Tb927.8.1540 (hypothetical protein, conserved), Trypanosoma brucei

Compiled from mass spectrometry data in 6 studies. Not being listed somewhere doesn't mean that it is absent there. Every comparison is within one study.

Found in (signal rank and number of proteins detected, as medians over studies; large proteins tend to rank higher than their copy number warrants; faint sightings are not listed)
- cultured cells	rank 1300 of 3700 (4 studies, 1100 to 2000)
- bloodstream form	rank 1500 of 3900 (1 study)

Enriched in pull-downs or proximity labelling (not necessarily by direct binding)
- streptavidin pull-downs after APEX2 proximity labelling in Trypanosoma brucei bloodstream forms purified from infected mice; Alba4::APEX2 pull-down vs parental line without tag, late infection: 2.9× (n=3)
- streptavidin pull-downs after APEX2 proximity labelling in Trypanosoma brucei bloodstream forms purified from infected mice; Alba4::APEX2 pull-down in TbDYRK knockout vs parental line without tag, late infection: 4.7× (n=3)